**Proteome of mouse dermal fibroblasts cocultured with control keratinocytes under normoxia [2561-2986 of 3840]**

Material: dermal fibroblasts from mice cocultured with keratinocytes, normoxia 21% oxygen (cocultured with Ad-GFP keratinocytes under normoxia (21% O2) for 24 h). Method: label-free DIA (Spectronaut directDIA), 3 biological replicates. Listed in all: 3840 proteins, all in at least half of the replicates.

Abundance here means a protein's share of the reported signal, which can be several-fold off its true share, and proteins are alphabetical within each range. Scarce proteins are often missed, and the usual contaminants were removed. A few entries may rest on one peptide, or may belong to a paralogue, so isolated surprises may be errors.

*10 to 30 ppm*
Abcb7; Abhd16a; Abraxas2; Acap2; Acox1; Acox3; Acyp2; Adamts4; Add1; Ak4.
Akap8; Aldh6a1; Alg9; Alkbh3; Ampd2; Ankrd17; Ano10; Apbb2; Arl6; Armc10.
Armc6; As3mt; Aspn; Atl2; Atp6v0a2; Babam1; Bcap29; Bccip; Birc6; Bola1.
Bop1; Bpnt2; Bysl; Ca13; Carnmt1; Casp12; Cbfb; Cbl; Ccdc93; Ccs.
Ccz1; Cd2bp2; Cdc16; Cdc23; Cdc5l; Cdk5rap3; Cdk9; Cep170; Cert1; Chmp1b1.
Chmp6; Chst14; Ckap5; Clasp1; Clmp; Cln5; Clpp; Clptm1l; Clpx; Cluh.
Cnot9; Cog4; Commd3; Copg2; Cpsf1; Cpsf2; Creg1; Creld1; Crlf3; Cryzl1.
Ctbp2; Cul4a; Cwc15; Cwc22; Cxcl5; Cyp7b1; Dap3; Dcn; Dctn6; Dcun1d5.
Ddx27; Dguok; Dhrsx; Diaph1; Dis3; Dlgap4; Dmd; Dnajb1; Dnajb6; Dnajc5.
Dnph1; Dpy19l1; Dvl2; Ebf3/Ebf1; Ebna1bp2; Eef2k; Ehbp1l1; Eif1ad; Eif2d; Eipr1.
Eml2; Epcam; Epn2; Eps15; Erg28; Ergic2; Ergic3; Erlec1; Exoc7; Exosc6.
Exosc9; Fads2; Fam114a2; Fbll1; Fbxo6; Fgf2; Fkbp15; Fntb; Frg1; Fut11.
Fzd1; Galm; Gapvd1; Gatd1; Gcc2; Gcdh; Gfm1; Gigyf2; Glt8d1; Glul.
Gng5; Gnl3; Gnpda1; Golga5; Golm1; Gosr1; Gosr2; Gpc1; Gpd1l; Gpx3.
Grm1; Grpel1; Gsk3a; Gtf2f2; Gtf3c1; Gulp1; Hacd3; Hagh; Hdac3; Hemk2.
Hexim1; Hgsnat; Hibch; Hikeshi; Hip1; Hmgcl; Hmgcr; Hs1bp3; Hspa14; Hspbp1.
Igbp1; Igf1r; Igfbp2; Ik; Ikbip; Il1r1; Impdh1; Inhba; Inppl1; Irf2bpl.
Irf3; Islr; Kcnab2; Kctd12; Kifbp; Kirrel1; Lama3; Lama4; Lamb2; Lancl1.
Las1l; Lcp1; Ldah; Ldlr; Ldlrap1; Leprot; Lgals7; Lrrc57; Ltbp1; Ly6d.
Man2b1; Mapk10/Mapk9; Mark3; Mfap1a/Mfap1b; Mfsd1; Mgat2; Mgst3; Mia2; Mib1; Mindy1.
Mindy3; Mmp2; Mms19; Mob2; Mpp1; Mrpl15; Mrpl17; Mrpl22; Mrpl3; Mrps18b.
Mrps2; Mrps22; Mrps27; Mrps5; Mta3; Mtatp6; Mthfd2; Mtnd4; Mtpn; Myd88.
Naa25; Ncbp3; Nceh1; Ndufa3; Ndufaf2; Nedd8; Nfkb2; Nifk; Nipsnap3b; Nln.
Noc2l; Nol9; Npc1; Npepl1; Nrm; Nsa2; Nt5e; Nudt9; Nup54; Nxn.
Ociad2; Ogfr; Ogt; Ormdl3; Osbpl11; Osbpl8; Osmr; Pacsin3; Palm; Pals2.
Pam16; Pcbp3; Pcca; Pccb; Pcid2; Pcyox1l; Pde2a; Pde6d; Pelp1; Pex14.
Pgm5; Phldb1; Pigk; Pigt; Pip4k2a; Pip4p1; Pip4p2; Pkn1; Pkn2; Plaur.
Plxdc2; Pnkp; Pno1; Poldip2; Ppa2; Ppan; Ppfia2; Ppil2; Ppm1b; Ppp1r12b.
Ppp1r8; Ppp4c; Ppp4r1; Ppp4r3a; Prkcb; Prkg1; Prpf4; Ptges2; Ptk2; Ptp4a2.
Ptpn1; Ptpn12; Ptprz1; Ptrh1; Pum3; Pwp2; Rab3gap1; Rab3gap2; Rabgap1; Rad21.
Raver1; Rbm22; Rbm28; Rbm4/Rbm4b; Rfc2; Rgs10; Rimoc1; Ripk1; Rnf7; Rnmt.
Rp2; Rpa1; Rprd1b; Rrp1; S100a16; Sart3; Scaf8; Scyl1; Sec16a; Sel1l.
Selenoo; Selenos; Senp3; Septin10; Serping1; Setd7; Sf3a2; Sf3b4; Sh3bp1; Shc1.
Sil1; Sipa1l1; Sirt2; Slc12a9; Slc35f6; Slc9a1; Slit2; Slpi; Smap; Smap2.
Smc4; Smpd1; Smpdl3a; Snap47; Snf8; Snx27; Snx7; Specc1l; Spg21; Spp1.
Stam2; Stambpl1; Steap3; Stk25; Stk38; Sts; Stx18; Stx2; Stx6; Surf6.
Szrd1; Taok1; Tap1; Tbk1; Tbl1xr1; Tceal9; Tead1; Tgfbr3; Thoc6; Thumpd3.
Tia1; Tigar; Timm23; Timp2; Tmed4; Tmem256; Tmem65; Tmem87a; Tmem9b; Tnfaip2.
Tnpo3; Toe1; Tomm20; Tpd52; Tpmt; Tprkb; Tram2; Trmt1; Trmt5; Trpv2.
Tsfm; Tulp3; Tut7; Txn2; Ube2g1; Ube2o; Ubl4a; Ufl1; Ufm1; Usp19.
Usp4; Usp8; Vac14; Vamp4; Vamp7; Vasn; Vcam1; Vma22; Vps13c; Vps16.
Washc1; Wasl; Wdr41; Wdr43; Wnt5a; Xpo5; Ythdf2; Zbtb8os; Zc3h15; Zc3hav1.
Zfand6; Zfpl1; Zfr; Znf326; Zw10; Zzef1.